**Alanine--glyoxylate aminotransferase 2 homolog 3, mitochondrial (At3g08860), Arabidopsis thaliana**

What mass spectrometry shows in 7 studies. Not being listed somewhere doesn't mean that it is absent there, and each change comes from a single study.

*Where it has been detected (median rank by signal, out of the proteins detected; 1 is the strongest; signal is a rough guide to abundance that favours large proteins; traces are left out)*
• leaf; #2400 of 3700 (1 study)
• seedling; #3800 of 6100 (3 studies, 2300 to 3900)
• seed; #5200 of 7800 (1 study)

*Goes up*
• seedlings of Arabidopsis thaliana Col-0; 150 mM NaCl for 2 days vs untreated, in Col-0: quantified only in Col-0 salt (n=3)
• 12-day-old Arabidopsis thaliana seedlings; snap33-1 mutant vs wild type: 6.8× (n=3)